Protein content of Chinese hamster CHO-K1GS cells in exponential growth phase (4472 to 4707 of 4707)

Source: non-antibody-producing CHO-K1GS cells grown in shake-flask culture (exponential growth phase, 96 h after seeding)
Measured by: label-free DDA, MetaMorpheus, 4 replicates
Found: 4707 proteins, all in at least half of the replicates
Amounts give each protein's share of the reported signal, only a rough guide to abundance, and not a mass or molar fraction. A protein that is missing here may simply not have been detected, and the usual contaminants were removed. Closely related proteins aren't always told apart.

rank	gene	description	abundance (ppm)
4472	I79_019112	Hedgehog protein	4.1
4473	I79_012512	Neurofilament heavy polypeptide	4.1
4474	I79_023358	Aurora kinase	4.1
4475	I79_008089	Equilibrative nucleoside transporter 1	4.1
4476	Steap2	Metalloreductase STEAP2	4
4477	Tspan14	Tetraspanin	4
4478	I79_020104	hydroxymethylbilane synthase	4
4479	I79_023228	Mitochondrial elongation factor 1	4
4480	I79_023755	Solute carrier family 22 member 18	4
4481	Taf8	Transcription initiation factor TFIID subunit 8	4
4482	Nmnat3	Nicotinamide-nucleotide adenylyltransferase	3.9
4483	I79_003470	Mitotic checkpoint serine/threonine-protein kinase BUB1	3.9
4484	I79_007981	GON-4-like protein	3.9
4485	PTDSS1	Phosphatidylserine synthase 1	3.9
4486	Ptpn21	Tyrosine-protein phosphatase non-receptor type	3.9
4487	I79_001232	Phospholipase A2	3.9
4488	Dhx40	RNA helicase	3.9
4489	I79_000929	ADP-ribosylation factor-binding protein GGA3	3.8
4490	Hs1bp3	HCLS1-binding protein 3	3.8
4491	Abhd17b	Alpha/beta hydrolase domain-containing protein 17B	3.8
4492	I79_001463	Selenoprotein K	3.8
4493	I79_006022	[histone H3]-trimethyl-L-lysine(27) demethylase	3.8
4494	Abhd14b	Putative protein-lysine deacylase ABHD14B	3.7
4495	I79_008643	EH domain-binding protein 1	3.7
4496	I79_001823	Protein FAM171A1	3.7
4497	I79_010019	Protein phosphatase 1L	3.7
4498	I79_019247	Vacuolar protein sorting-associated protein 52-like	3.7
4499	Ctnnb1	Catenin beta-1	3.7
4500	Gins3	DNA replication complex GINS protein PSF3	3.7
4501	H671_4g11716	Putative RNA-binding protein 15B	3.7
4502	Trim59	Tripartite motif containing 59	3.6
4503	I79_018801	Dedicator of cytokinesis protein 1	3.6
4504	I79_021223	Dynein heavy chain 7, axonemal	3.6
4505	I79_000945	Cerebellar degeneration-related protein 2-like	3.6
4506	I79_001569	Thyroid adenoma-associated protein-like	3.6
4507	I79_013834	PDZ domain-containing protein GIPC3	3.6
4508	Gpsm2	G-protein-signaling modulator 2	3.6
4509	I79_008760	Zinc finger protein 277	3.6
4510	Chd2	DNA helicase	3.6
4511	I79_007961	Zinc finger protein 598	3.6
4512	I79_000240	Protein BANP	3.6
4513	I79_014056	Decaprenyl-diphosphate synthase subunit 1	3.5
4514	Sacs	Sacsin	3.5
4515	I79_003860	CLIP-associating protein 1	3.5
4516	I79_018324	Inositol-1-monophosphatase	3.5
4517	Kif16b	Kinesin family member 16B	3.5
4518	I79_024262	Arf-GAP with GTPase, ANK repeat and PH domain-containing protein 1	3.5
4519	I79_016426	Lysosomal thioesterase PPT2	3.4
4520	I79_018781	Protein CASC3	3.4
4521	I79_011035	PHD finger protein 10	3.4
4522	MBTPS1	Membrane-bound transcription factor site-1 protease	3.4
4523	I79_026208	Sister chromatid cohesion protein DCC1	3.4
4524	Vti1a	Vesicle transport through interaction with t-SNAREs homolog 1A isoform X2	3.4
4525	Nckipsd	NCK-interacting protein with SH3 domain	3.4
4526	Nsd3	Histone-lysine N-methyltransferase NSD3	3.4
4527	I79_013728	Ankyrin repeat and FYVE domain-containing protein 1	3.4
4528	I79_011059	Ribonucleases P/MRP protein subunit POP1	3.4
4529	I79_019635	HECT-type E3 ubiquitin transferase	3.4
4530	I79_011509	Round spermatid basic protein 1-like protein	3.4
4531	I79_008349	UV excision repair protein RAD23	3.4
4532	I79_004702	Apoptosis-stimulating of p53 protein 1	3.4
4533	I79_009586	Tyrosine-protein kinase receptor	3.3
4534	I79_015308	non-specific serine/threonine protein kinase	3.3
4535	I79_003595	Tyrosine-protein kinase-protein kinase SgK269	3.3
4536	I79_020508	Protein NDRG1	3.3
4537	I79_002794	non-specific serine/threonine protein kinase	3.3
4538	I79_012564	TBC1 domain family member 9B	3.3
4539	I79_011730	Vacuolar protein-sorting-associated protein 25	3.3
4540	I79_023515	Putative GTP-binding protein 6	3.3
4541	I79_018658	Low-density lipoprotein receptor-related protein	3.3
4542	I79_018780	Male-specific lethal 1-like	3.3
4543	I79_024350	Mitochondrial GTPase 1	3.2
4544	I79_007314	Bifunctional lysine-specific demethylase and histidyl-hydroxylase	3.2
4545	I79_000062	Axin interactor, dorsalization-associated protein	3.2
4546	I79_016215	DNA repair protein RAD51 homolog	3.2
4547	Shprh	E3 ubiquitin-protein ligase SHPRH	3.1
4548	I79_019573	Conserved oligomeric Golgi complex subunit 5	3.1
4549	I79_000195	Transcription factor 25	3.1
4550	I79_018493	Ran-binding protein 6	3.1
4551	Zdhhc21	Palmitoyltransferase	3
4552	Rfx2	DNA-binding protein RFX2	3
4553	I79_013787	AT-rich interactive domain-containing protein 4B	3
4554	Ubtd1	Ubiquitin domain-containing protein 1	3
4555	Steap1	Metalloreductase STEAP1	3
4556	Rspry1	RING finger and SPRY domain-containing protein 1	3
4557	I79_011645	Prefoldin subunit 4	3
4558	I79_012261	GRIP1-associated protein 1	3
4559	I79_007501	Nuclear receptor coactivator 6	3
4560	I79_009372	Proteasome activator complex subunit 4	3
4561	I79_014166	E3 SUMO-protein ligase CBX4	3
4562	I79_021490	Rho GTPase-activating protein 5	2.9
4563	I79_020736	Putative cation-transporting ATPase 13A3	2.9
4564	I79_006582	[histone H3]-trimethyl-L-lysine(4) demethylase	2.9
4565	I79_019113	[histone H3]-lysine(4) N-methyltransferase	2.9
4566	I79_024086	COBW domain-containing protein 1	2.9
4567	I79_019415	Zinc finger protein 668	2.8
4568	Wdcp	WD repeat and coiled-coil-containing protein	2.8
4569	I79_015053	Autophagy protein 5	2.8
4570	I79_020497	Ubiquitin conjugation factor E4	2.8
4571	I79_012709	ceramide glucosyltransferase	2.8
4572	I79_006360	Deubiquitinase DESI2	2.8
4573	I79_002406	Regulatory protein SIR2 homolog 7	2.8
4574	I79_014209	PRELI domain containing protein 3B	2.8
4575	Pxk	PX domain-containing protein kinase-like protein	2.8
4576	Ldb1	LIM domain binding 1	2.8
4577	LOC100767690	N-acetyltransferase family 8 member 7	2.7
4578	I79_001458	ERC protein 2	2.7
4579	LOC100755061	Swi5-dependent recombination DNA repair protein 1 homolog	2.7
4580	I79_008706	Hereditary hemochromatosis protein-like	2.7
4581	I79_007345	RUN and FYVE domain-containing protein 2	2.7
4582	MED6	Mediator of RNA polymerase II transcription subunit 6	2.7
4583	I79_011186	SH3 domain-containing protein 19	2.7
4584	I79_019745	Phosphoinositide phospholipase C	2.7
4585	I79_016219	RNA pseudouridylate synthase domain containing 2	2.6
4586	Telo2	Telomere length regulation protein TEL2 homolog	2.6
4587	Tbrg1	Transforming growth factor beta regulator 1	2.6
4588	I79_012010	M-phase phosphoprotein 6	2.6
4589	I79_005078	Armadillo repeat-containing protein 6	2.6
4590	I79_000620	Phosphatidylinositol-glycan biosynthesis class X protein	2.6
4591	Pak3	Serine/threonine-protein kinase PAK 3	2.6
4592	I79_021929	Myotubularin-related protein 1	2.5
4593	I79_023455	ATP-binding cassette sub-family D member 4	2.5
4594	Aarsd1	Alanyl-tRNA editing protein Aarsd1	2.5
4595	I79_025755	Mdm2-binding protein	2.5
4596	I79_002357	Calcium-transporting ATPase	2.5
4597	XRCC4	DNA repair protein XRCC4	2.5
4598	I79_005156	Myosin-IXb	2.5
4599	Slc25a26	Mitochondrial S-adenosylmethionine carrier protein	2.5
4600	I79_020712	ubiquitinyl hydrolase 1	2.4
4601	Rragb	Ras-related GTP-binding protein	2.4
4602	Usp16	Ubiquitin carboxyl-terminal hydrolase 16	2.4
4603	I79_004959	Zinc finger protein 280C	2.4
4604	I79_018669	Zinc finger protein 516	2.3
4605	Apba3	Amyloid beta A4 protein-binding family A member 3	2.3
4606	I79_009299	2-(3-amino-3-carboxypropyl)histidine synthase subunit 2	2.3
4607	Actr8	Actin-related protein 8	2.3
4608	Slc25a39	Mitochondrial glutathione transporter SLC25A39	2.3
4609	Txndc9	Thioredoxin domain-containing protein 9	2.3
4610	I79_007378	Mothers against decapentaplegic homolog	2.3
4611	I79_008783	Uncharacterized protein C1orf109-like	2.3
4612	I79_008080	Transcription initiation protein SPT3-like	2.3
4613	LOC100758539	U3 small nucleolar RNA-associated protein 14 homolog B	2.2
4614	Ssx2ip	Afadin- and alpha-actinin-binding protein isoform X1	2.2
4615	I79_019722	40S ribosomal protein S15a	2.2
4616	Plekhh3	Pleckstrin homology domain-containing family H member 3 isoform X3	2.2
4617	I79_022962	Gonadotropin-releasing hormone receptor	2.2
4618	I79_023882	Protein RSM22-like, mitochondrial	2.2
4619	Mon1b	Vacuolar fusion protein MON1 homolog	2.2
4620	Rnf31	RBR-type E3 ubiquitin transferase	2.1
4621	I79_017028	Zinc finger protein 644	2.1
4622	Ecd	Ecdysoneless cell cycle regulator	2.1
4623	Sestd1	SEC14 and spectrin domain containing 1	2.1
4624	I79_008932	Alpha-L-iduronidase	2.1
4625	I79_006258	RING-type E3 ubiquitin transferase	2.1
4626	Gtf2e2	Transcription initiation factor IIE subunit beta	2
4627	I79_019601	Polycomb group RING finger protein 1	2
4628	Rnf214	RING finger protein 214	2
4629	I79_006045	Leucine-rich repeat-containing protein 20	2
4630	I79_022384	Mitochondrial tRNA-specific 2-thiouridylase 1	2
4631	I79_013374	non-specific serine/threonine protein kinase	2
4632	Cc2d1a	Coiled-coil and C2 domain containing 1A	2
4633	I79_018109	Hexosyltransferase	1.9
4634	I79_020213	AT-rich interactive domain-containing protein 4A	1.9
4635	I79_009079	Beta-1,4-galactosyltransferase	1.9
4636	I79_020946	Protein furry-like-like	1.9
4637	I79_015121	Coiled-coil domain-containing protein 126	1.9
4638	Mtr	Methionine synthase	1.9
4639	I79_000989	ubiquitinyl hydrolase 1	1.9
4640	I79_014768	Pleckstrin-likey domain-containing family O member 2	1.8
4641	I79_011344	tRNA-dihydrouridine synthase 2-like	1.8
4642	I79_024380	Centrosomal protein of 78 kDa	1.8
4643	I79_005758	DNA helicase	1.8
4644	I79_001621	RNA-binding motif, single-stranded-interacting protein 3	1.8
4645	Ndor1	NADPH-dependent diflavin oxidoreductase 1	1.8
4646	I79_016051	Tyrosine-protein kinase transmembrane receptor ROR2	1.8
4647	I79_013989	Putative ATP-dependent RNA helicase DHX57	1.8
4648	Gpn3	GPN-loop GTPase 3	1.8
4649	I79_012883	All-trans-retinol 13,14-reductase	1.7
4650	I79_015012	Cullin-associated NEDD8-dissociated protein 2	1.7
4651	I79_007476	Progressive ankylosis protein	1.7
4652	I79_021911	non-specific serine/threonine protein kinase	1.6
4653	I79_024130	Breast cancer metastasis-suppressor 1-like protein	1.6
4654	I79_018692	Zinc finger protein with KRAB and SCAN domains 1	1.6
4655	I79_000079	non-specific serine/threonine protein kinase	1.5
4656	Lin9	Lin-9-like	1.5
4657	C1d	Nuclear nucleic acid-binding protein C1D	1.5
4658	Spag7	Sperm-associated antigen 7	1.4
4659	I79_014732	HEAT repeat-containing protein 5B	1.4
4660	I79_017538	RNA uridylyltransferase	1.4
4661	Ankmy2	Ankyrin repeat and MYND domain containing 2	1.4
4662	Dolpp1	Dolichyldiphosphatase	1.4
4663	I79_020269	EGF-containing fibulin-like extracellular matrix protein 1	1.4
4664	I79_013477	Bromodomain adjacent to zinc finger domain protein 2A	1.3
4665	I79_006865	Transcription termination factor 2	1.3
4666	I79_009984	Transcription intermediary factor 1-alpha	1.3
4667	I79_005702	Polycomb group RING finger protein 2	1.3
4668	I79_007470	Triple functional domain protein	1.3
4669	I79_019425	Apoptosis-associated speck-like protein containing a CARD	1.3
4670	Ciao2b	Cytosolic iron-sulfur assembly component 2B	1.2
4671	Trub1	Probable tRNA pseudouridine synthase 1	1.2
4672	I79_007795	UPF0614 protein C14orf102-like	1.2
4673	I79_004325	Septin-8	1.2
4674	I79_000883	Ras-specific guanine nucleotide-releasing factor 1	1.1
4675	Myd88	Myeloid differentiation primary response protein MyD88	1.1
4676	I79_013722	Sarcoplasmic/endoplasmic reticulum calcium ATPase 3	1.1
4677	I79_005093	KxDL motif-containing protein 1	1
4678	I79_022752	Inositol 1,4,5-trisphosphate receptor-interacting protein	1
4679	Gale	UDP-glucose 4-epimerase	1
4680	I79_025076	Synembryn	1
4681	Slc41a3	Solute carrier family 41 member	0.99
4682	H671_xg20331	Eukaryotic translation initiation factor 4 gamma 1	0.97
4683	I79_013487	PAB-dependent poly(A)-specific ribonuclease subunit 2	0.97
4684	I79_014493	Putative E3 ubiquitin-protein ligase UBR7	0.95
4685	I79_010757	Delta(3,5)-Delta(2,4)-dienoyl-CoA isomerase, mitochondrial	0.92
4686	I79_000336	60S ribosomal protein L7a	0.91
4687	Pnpla8	Calcium-independent phospholipase A2-gamma	0.91
4688	Dyrk1a	Dual specificity tyrosine-phosphorylation-regulated kinase 1A	0.9
4689	I79_014542	Proteasome activator complex subunit 1	0.89
4690	Flrt3	Fibronectin leucine rich transmembrane protein 3	0.79
4691	I79_024345	Serine/threonine-protein kinase SMG1	0.77
4692	I79_016532	Protein FAM65A	0.77
4693	Rce1	Farnesylated proteins-converting enzyme 2	0.72
4694	I79_012041	Proto-oncogene tyrosine-protein kinase Fyn	0.72
4695	I79_015511	Phospholipid-transporting ATPase	0.72
4696	I79_019310	Myosin-14	0.71
4697	I79_017613	DNA-dependent protein kinase catalytic subunit	0.62
4698	Drosha	ribonuclease III	0.62
4699	I79_022714	Anaphase-promoting complex subunit 2	0.56
4700	I79_002793	non-specific serine/threonine protein kinase	0.56
4701	I79_017745	Selenoprotein O	0.52
4702	LOC100759487	Small ubiquitin-related modifier	0.46
4703	Amotl2	Angiomotin like 2	0.43
4704	I79_003611	Coiled-coil domain-containing protein 90A, mitochondrial	0.43
4705	I79_019807	Ubiquitin carboxyl-terminal hydrolase 34	0.42
4706	Rab3ip	RAB3A-interacting protein	0.38
4707	I79_011820	Cytochrome P450 4F4	0.36